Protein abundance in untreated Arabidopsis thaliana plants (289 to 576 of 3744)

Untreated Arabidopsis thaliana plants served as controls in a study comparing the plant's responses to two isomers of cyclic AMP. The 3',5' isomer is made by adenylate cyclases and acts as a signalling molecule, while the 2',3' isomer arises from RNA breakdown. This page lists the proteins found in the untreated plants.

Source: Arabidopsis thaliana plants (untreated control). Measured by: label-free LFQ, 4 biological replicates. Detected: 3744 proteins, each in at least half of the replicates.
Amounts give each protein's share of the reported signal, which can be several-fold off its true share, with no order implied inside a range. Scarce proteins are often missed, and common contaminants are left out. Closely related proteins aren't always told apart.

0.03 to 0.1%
- AATP2 – ADP,ATP carrier protein 2, chloroplastic
- ABCG36 – ABC transporter G family member 36
- ACCT2 – Acetyl-CoA acetyltransferase 2
- ACLB-1 – ATP-citrate synthase beta chain protein 1
- ACO2 – Aconitate hydratase 2, mitochondrial
- ACO3 – Aconitate hydratase 3, mitochondrial
- ACS – Acetyl-coenzyme A synthetase, chloroplastic/glyoxysomal
- ACX1 – Peroxisomal acyl-coenzyme A oxidase 1
- AED3 – Aspartyl protease AED3
- AGT1 – Serine--glyoxylate aminotransferase
- AHA2 – ATPase 2, plasma membrane-type
- AKHSDH1 – Bifunctional aspartokinase/homoserine dehydrogenase 1, chloroplastic
- ALAAT1 – Alanine aminotransferase 1, mitochondrial
- ALATS – Alanine--tRNA ligase
- ALDH11A3 – NADP-dependent glyceraldehyde-3-phosphate dehydrogenase
- ALDH2B4 – Aldehyde dehydrogenase family 2 member B4, mitochondrial
- ALDH2C4 – Aldehyde dehydrogenase family 2 member C4
- ALS – Acetolactate synthase, chloroplastic
- AOC2 – Allene oxide cyclase 2, chloroplastic
- AOR – NADPH-dependent alkenal/one oxidoreductase, chloroplastic
- APX3 – L-ascorbate peroxidase 3
- APXS – L-ascorbate peroxidase S, chloroplastic/mitochondrial
- AT1G03230.1 – secreted aspartic protease 1
- AT1G04170 – eukaryotic translation initiation factor 2 gamma subunit
- At1g09310 – SVB-like
- At1g09620 – Leucine--tRNA ligase, cytoplasmic
- At1g13930 – Nodulin-related protein 2
- At1g14810 – Semialdehyde dehydrogenase family protein
- At1g23190 – Probable phosphoglucomutase, cytoplasmic 1
- At1g33590 – Leucine-rich repeat (LRR) family protein
- AT1G45201.3 – ARABIDOPSIS THALIANA TRIACYLGLYCEROL LIPASE-LIKE 1, triacylglycerol lipase-like 1
- AT1G56110 – homolog of nucleolar protein NOP56
- At1g60710 – Probable aldo-keto reductase 4
- AT1G70770.2
- At1g78830 – EP1-like glycoprotein 2
- At1g78850 – EP1-like glycoprotein 3
- At2g21390 – Coatomer subunit alpha-2
- At2g31390 – Probable fructokinase-1
- At2g32240 – PAMP-INDUCED COILED COIL
- At2g33210 – Chaperonin CPN60-like 1, mitochondrial
- AT2G34430.1 – light-harvesting chlorophyll-protein complex II subunit B1, LIGHT-HARVESTING CHLOROPHYLL-PROTEIN COMPLEX II SUBUNIT B1
- At2g37660 – Uncharacterized protein At2g37660, chloroplastic
- At3g02200 – Eukaryotic translation initiation factor 3 subunit M
- At3g08740 – Elongation factor P (EF-P) family protein
- At3g11710 – Lysine--tRNA ligase, cytoplasmic
- At3g12050 – Uncharacterized protein At3g12050
- At3g13930 – Dihydrolipoyllysine-residue acetyltransferase component 2 of pyruvate dehydrogenase complex, mitochondrial
- At3g17020 – AT3g17020/K14A17_14
- At3g24170 – Glutathione reductase, cytosolic
- At3g26450 – Major latex protein, putative
- At3g52990 – Pyruvate kinase
- At3g54400 – Peptidase A1 domain-containing protein
- At3g55410 – 2-oxoglutarate dehydrogenase, E1 subunit-like protein
- AT3G61540.1 – prolyl aminopeptidase 2
- At3g62120 – Proline--tRNA ligase, cytoplasmic
- At3g62530 – Uncharacterized protein At3g62530
- At4g10480 – Nascent polypeptide-associated complex subunit alpha-like protein 4
- At4g13780 – Methionine--tRNA ligase, cytoplasmic
- AT4G22690 – cytochrome P450, family 706, subfamily A, polypeptide 1
- At4g23680 – Bet v I/Major latex protein domain-containing protein
- At4g31480 – Coatomer subunit beta-1
- At5g02240 – Uncharacterized protein At5g02240
- AT5G11200 – homolog of human UAP56 b
- At5g13450 – ATP synthase subunit O, mitochondrial
- At5g19440 – NAD-dependent epimerase/dehydratase domain-containing protein
- AT5G19820.1 – EMBRYO DEFECTIVE 2734, (karyopherin enabling the transport of the cytoplasmic HYL1
- At5g22880/At3g46030/At1g07790/… – Histone H2B.10
- AT5G26260.1
- At5g26280 – AT5g26280/T19G15_130
- At5g27470 – Serine--tRNA ligase, cytoplasmic
- At5g28840 – GDP-mannose 3,5-epimerase
- AT5G36790.3
- At5g55070 – Dihydrolipoyllysine-residue succinyltransferase component of 2-oxoglutarate dehydrogenase complex 1, mitochondrial
- At5g58330 – Malate dehydrogenase [NADP], chloroplastic
- AT5G62700.1 – tubulin beta chain 3
- ATPD – ATP synthase subunit delta, chloroplastic
- atpE – ATP synthase epsilon chain, chloroplastic
- atpF – ATP synthase subunit b, chloroplastic
- AXS1 – UDP-D-apiose/UDP-D-xylose synthase 1
- BCA4 – Beta carbonic anhydrase 4
- BCAT3 – Branched-chain-amino-acid aminotransferase 3, chloroplastic
- BFRUCT3 – Acid beta-fructofuranosidase 3, vacuolar
- CAC3 – Acetyl-coenzyme A carboxylase carboxyl transferase subunit alpha, chloroplastic
- CAD9 – Probable cinnamyl alcohol dehydrogenase 9
- CAT2 – Catalase-2
- CCT1 – T-complex protein 1 subunit alpha
- CCT3 – T-complex protein 1 subunit gamma
- CCT4 – T-complex protein 1 subunit delta
- CCT5 – T-complex protein 1 subunit epsilon
- CCT6A – T-complex protein 1 subunit zeta 1
- CCT7 – T-complex protein 1 subunit eta
- CCT8 – T-complex protein 1 subunit theta
- CFBP1 – Fructose-1,6-bisphosphatase 1, chloroplastic
- CLPP4 – ATP-dependent Clp protease proteolytic subunit 4, chloroplastic
- CPN10 – 10 kDa chaperonin, mitochondrial
- CPN60B1 – Chaperonin 60 subunit beta 1, chloroplastic
- CPX1 – Coproporphyrinogen-III oxidase 1, chloroplastic
- CRD1 – Magnesium-protoporphyrin IX monomethyl ester [oxidative] cyclase, chloroplastic
- CSY4 – Citrate synthase 4, mitochondrial
- CYP18-3 – Peptidyl-prolyl cis-trans isomerase CYP18-3
- CYP19-1 – Peptidyl-prolyl cis-trans isomerase CYP19-1
- CYP73A5 – Trans-cinnamate 4-monooxygenase
- CYP74A – Allene oxide synthase, chloroplastic
- CYP83B1 – Cytochrome P450 83B1
- CYTB5-D – Cytochrome B5 isoform D
- DHAD – Dihydroxy-acid dehydratase, chloroplastic
- DHS1 – Phospho-2-dehydro-3-deoxyheptonate aldolase 1, chloroplastic
- DIM – Delta(24)-sterol reductase
- DIT1 – Dicarboxylate transporter 1, chloroplastic
- DJ1A – Protein DJ-1 homolog A
- DRP1A – Phragmoplastin DRP1A
- DTC – Mitochondrial dicarboxylate/tricarboxylate transporter DTC
- EBP1 – ERBB-3 BINDING PROTEIN 1
- EIF(ISO)4G1 – Eukaryotic translation initiation factor isoform 4G-1
- EIF2B – Eukaryotic translation initiation factor 2 subunit beta
- ELF5A-2 – Eukaryotic translation initiation factor 5A-2
- FAB2 – Stearoyl-[acyl-carrier-protein] 9-desaturase 7, chloroplastic
- FMT – Clustered mitochondria protein
- FQR1 – NAD(P)H dehydrogenase (quinone) FQR1
- FTSH2 – ATP-dependent zinc metalloprotease FTSH 2, chloroplastic
- FTSH5 – ATP-dependent zinc metalloprotease FTSH 5, chloroplastic
- FUM1/FUM2 – Fumarate hydratase 1, mitochondrial
- GAD2 – Glutamate decarboxylase 2
- GAMMACA2 – Gamma carbonic anhydrase 2, mitochondrial
- GDI1 – Guanosine nucleotide diphosphate dissociation inhibitor 1
- GDI2 – Guanosine nucleotide diphosphate dissociation inhibitor 2
- GEP – Probable glutamyl endopeptidase, chloroplastic
- GER3 – Germin-like protein subfamily 3 member 3
- GGP1 – Gamma-glutamyl peptidase 1
- GLDP2 – Glycine dehydrogenase (decarboxylating) 2, mitochondrial
- GLL22 – GDSL esterase/lipase 22
- GLYK – D-glycerate 3-kinase, chloroplastic
- GRF2 – 14-3-3-like protein GF14 omega
- GRF5 – 14-3-3-like protein GF14 upsilon
- GRF6 – 14-3-3-like protein G-BOX factor 14 lambda
- GRF9 – 14-3-3-like protein GF14 mu
- GRXC2 – Glutaredoxin-C2
- GSH2 – Glutathione synthetase, chloroplastic
- GSL-OH – Probable 2-oxoacid dependent dioxygenase
- GSTF7 – Glutathione S-transferase F7
- GSTL3 – Glutathione S-transferase L3
- HACL – 2-hydroxyacyl-CoA lyase
- HCF136 – Photosystem II stability/assembly factor HCF136, chloroplastic
- HEL – Hevein-like preproprotein
- HEMB1 – Delta-aminolevulinic acid dehydratase 1, chloroplastic
- HEME2 – Uroporphyrinogen decarboxylase 2, chloroplastic
- HINT1 – Adenylylsulfatase HINT1
- HOL1 – Thiocyanate methyltransferase 1
- HSP70-10 – Heat shock 70 kDa protein 10, mitochondrial
- HSP70-7 – Heat shock 70 kDa protein 7, chloroplastic
- HSP90-6 – Heat shock protein 90-6, mitochondrial
- IAR4 – Pyruvate dehydrogenase E1 component subunit alpha-2, mitochondrial
- IDH5 – Isocitrate dehydrogenase [NAD] catalytic subunit 5, mitochondrial
- IMPA2 – Importin subunit alpha-2
- IPMS1 – 2-isopropylmalate synthase 1, chloroplastic
- JAL22 – Jacalin-related lectin 22
- KAS1 – 3-oxoacyl-[acyl-carrier-protein] synthase I, chloroplastic
- LEC – Lectin-like protein LEC
- LFNR2 – Ferredoxin--NADP reductase, leaf isozyme 2, chloroplastic
- LHCA4 – Chlorophyll a-b binding protein 4, chloroplastic
- LHCB2.1/LHCB2.2/LHCB2.4 – Chlorophyll a-b binding protein 2.1, chloroplastic
- LYSA2 – Diaminopimelate decarboxylase 2, chloroplastic
- MAM1 – Methylthioalkylmalate synthase 1, chloroplastic
- MOD1 – Enoyl-[acyl-carrier-protein] reductase [NADH], chloroplastic
- MSD1 – Superoxide dismutase [Mn] 1, mitochondrial
- MTHFR2 – Methylenetetrahydrofolate reductase (NADH) 2
- NAA15 – N-terminal acetyltransferase A complex auxiliary subunit NAA15
- NDPK2 – Nucleoside diphosphate kinase II, chloroplastic
- NDPK3 – Nucleoside diphosphate kinase III, chloroplastic/mitochondrial
- NIA2 – Nitrate reductase [NADH] 2
- NIT3 – Nitrilase 3
- NMT1 – Phosphoethanolamine N-methyltransferase 1
- OOP – Organellar oligopeptidase A, chloroplastic/mitochondrial
- OST48 – Dolichyl-diphosphooligosaccharide--protein glycosyltransferase 48 kDa subunit
- P23-1 – Co-chaperone protein p23-1
- PAB8 – Polyadenylate-binding protein 8
- PAD1 – Proteasome subunit alpha type-7-A
- PAE7 – Pectin acetylesterase 7
- PAP6 – Plastid-lipid-associated protein 6, chloroplastic
- PCAP1 – Plasma membrane-associated cation-binding protein 1
- PCK1 – Phosphoenolpyruvate carboxykinase (ATP) 1
- PDH2 – Pyruvate dehydrogenase E1 component subunit beta-1, mitochondrial
- PDIL1-2 – Protein disulfide isomerase-like 1-2
- PER30 – Peroxidase 30
- PER32 – Peroxidase 32
- PER34 – Peroxidase 34
- petB – Cytochrome b6
- PFP-BETA1 – Pyrophosphate--fructose 6-phosphate 1-phosphotransferase subunit beta 1
- PGIC – Glucose-6-phosphate isomerase, cytosolic
- PGMP – Phosphoglucomutase, chloroplastic
- PHB3 – Prohibitin-3, mitochondrial
- PHS1 – Alpha-glucan phosphorylase 1
- PIP2-1 – Aquaporin PIP2-1
- PKP1 – Plastidial pyruvate kinase 1, chloroplastic
- PLAT2 – PLAT domain-containing protein 2
- PME3 – Pectinesterase/pectinesterase inhibitor 3
- POP2 – Gamma-aminobutyrate transaminase POP2, mitochondrial
- PORB – Protochlorophyllide reductase B, chloroplastic
- PP2AA1 – Serine/threonine-protein phosphatase 2A 65 kDa regulatory subunit A alpha isoform
- PPC1 – Phosphoenolpyruvate carboxylase 1
- PRXIIB – Peroxiredoxin-2B
- PRXIIF – Peroxiredoxin-2F, mitochondrial
- PRXQ – Peroxiredoxin Q, chloroplastic
- psaC – Photosystem I iron-sulfur center
- PSAE1 – Photosystem I reaction center subunit IV A, chloroplastic
- PSAE2 – Photosystem I reaction center subunit IV B, chloroplastic
- PSBQ2 – Oxygen-evolving enhancer protein 3-2, chloroplastic
- PSBR – Photosystem II 10 kDa polypeptide, chloroplastic
- PSRP2 – Small ribosomal subunit protein cS22
- PTAC16 – Protein PLASTID TRANSCRIPTIONALLY ACTIVE 16, chloroplastic
- PURA – Adenylosuccinate synthetase, chloroplastic
- PYRE-F – Uridine 5'-monophosphate synthase
- RBG7 – Glycine-rich RNA-binding protein 7
- RBG8 – Glycine-rich RNA-binding protein 8
- REC1 – Protein REDUCED CHLOROPLAST COVERAGE 1
- RFNR1 – Ferredoxin--NADP reductase, root isozyme 1, chloroplastic
- RHM1 – Trifunctional UDP-glucose 4,6-dehydratase/UDP-4-keto-6-deoxy-D-glucose 3,5-epimerase/UDP-4-keto-L-rhamnose-reductase RHM1
- RIDA – Reactive Intermediate Deaminase A, chloroplastic
- RPE – Ribulose-5-phosphate-3-epimerase, chloroplastic
- RPL10AB – Large ribosomal subunit protein uL1y
- RPL13AB – Large ribosomal subunit protein uL13y
- rpl14 – Large ribosomal subunit protein uL14c
- rpl16 – Large ribosomal subunit protein uL16c
- RPL21E/RPL21A – Large ribosomal subunit protein eL21x/eL21w
- RPL22B – Large ribosomal subunit protein eL22z
- RPL27B – Large ribosomal subunit protein eL27y
- RPL32A – Large ribosomal subunit protein eL32z
- RPL3A – Large ribosomal subunit protein uL3c
- RPL4D – Large ribosomal subunit protein uL4y
- RPL5 – Large ribosomal subunit protein uL5c
- RPL6 – Large ribosomal subunit protein uL6c
- RPL7C – Large ribosomal subunit protein uL30x
- RPL9 – Large ribosomal subunit protein bL9c
- RPN1A – 26S proteasome non-ATPase regulatory subunit 2 homolog A
- RPN2 – Dolichyl-diphosphooligosaccharide--protein glycosyltransferase subunit 2
- RPN7 – 26S proteasome non-ATPase regulatory subunit 6 homolog
- RPP1A – Large ribosomal subunit protein P1w
- RPP2B – Large ribosomal subunit protein P2y
- RPS10B – Small ribosomal subunit protein eS10y
- RPS15AA – Small ribosomal subunit protein uS8z/uS8w
- RPS25B – Small ribosomal subunit protein eS25y
- RPS25E/RPS25A – Small ribosomal subunit protein eS25w
- RPS26B – Small ribosomal subunit protein eS26z
- RPS27A/RPS27B – Small ribosomal subunit protein eS27z
- RPS27AC/RPS27AB/RPS27AA – Ubiquitin-ribosomal protein eS31x fusion protein
- RPS2B/RPS2A – Small ribosomal subunit protein uS5y/uS5u/uS5v
- rps3 – Small ribosomal subunit protein uS3c
- rps7-A – Small ribosomal subunit protein uS7cz/uS7cy
- RPT1A – 26S proteasome regulatory subunit 7 homolog A
- RPT6A – 26S proteasome regulatory subunit 8 homolog A
- SAM1 – S-adenosylmethionine synthase 1
- SAR1A – Small COPII coat GTPase SAR1A
- SDH1-1 – Succinate dehydrogenase [ubiquinone] flavoprotein subunit 1, mitochondrial
- SEC31B – Protein transport protein SEC31 homolog B
- SFGH – S-formylglutathione hydrolase
- SOT17 – Cytosolic sulfotransferase 17
- SOT18 – Cytosolic sulfotransferase 18
- SPDSYN1 – Spermidine synthase 1
- STR4 – Rhodanese-like domain-containing protein 4, chloroplastic
- SUR1 – S-alkyl-thiohydroximate lyase SUR1
- THI1 – Thiamine thiazole synthase, chloroplastic
- THIC – Phosphomethylpyrimidine synthase, chloroplastic
- THRRS – Threonine--tRNA ligase, mitochondrial 1
- TIC40 – Protein TIC 40, chloroplastic
- TIF3B1 – Eukaryotic translation initiation factor 3 subunit B
- TIF3I1 – Eukaryotic translation initiation factor 3 subunit I
- TIG – Trigger factor-like protein TIG, Chloroplastic
- TL29 – Thylakoid lumenal 29 kDa protein, chloroplastic
- TOC75-3 – Protein TOC75-3, chloroplastic
- TPP2 – Tripeptidyl-peptidase 2
- TS1 – Threonine synthase 1, chloroplastic
- TSB1 – Tryptophan synthase beta chain 1, chloroplastic
- TSN1 – Ribonuclease TUDOR 1
- UGD3 – UDP-glucose 6-dehydrogenase 3
- UGT74B1 – UDP-glycosyltransferase 74B1
- VDAC1 – Mitochondrial outer membrane protein porin 1
- VDAC3 – Mitochondrial outer membrane protein porin 3
- VHA-a3 – V-type proton ATPase subunit a3
- VHA-B1/VHA-B3 – V-type proton ATPase subunit B1
- VHA-C – V-type proton ATPase subunit C
- VTE3 – 2-methyl-6-phytyl-1,4-hydroquinone methyltransferase, chloroplastic
- XTH4 – Xyloglucan endotransglucosylase/hydrolase protein 4
- XYL1 – Alpha-xylosidase 1
- XYLA – Xylose isomerase

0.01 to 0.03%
- RPN6 – 26S proteasome non-ATPase regulatory subunit 11 homolog
- rps5 – Small ribosomal subunit protein uS5c
- TIF3F1 – Eukaryotic translation initiation factor 3 subunit F
- UXS3 – UDP-glucuronic acid decarboxylase 3